# DG 22:0

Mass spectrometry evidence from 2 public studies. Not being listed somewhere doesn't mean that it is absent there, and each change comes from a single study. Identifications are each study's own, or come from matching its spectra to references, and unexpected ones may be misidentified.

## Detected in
- blood serum (Homo sapiens) | 1 study
- retina (Mus musculus) | 1 study
- sciatic nerve (Mus musculus) | 1 study
- blood plasma (Mus musculus) | 1 study